Bordetella pertussis Ribosome-binding ATPase YchF (ychF)

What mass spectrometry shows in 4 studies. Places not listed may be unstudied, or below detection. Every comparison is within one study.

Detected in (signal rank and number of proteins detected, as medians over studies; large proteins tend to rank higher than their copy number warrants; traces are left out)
  cultured cells: no. 280 of 1500 (4 studies, 190 to 340)

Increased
  Bordetella pertussis Tohama I cultured in Steiner-Scholte medium | hfq deletion vs wild type, both in iron-depleted medium | 3.1x (n=4)
  Bordetella pertussis Tohama I cultured in Steiner-Scholte medium | iron-depleted vs iron-replete medium, hfq mutant | 3.2x (n=4)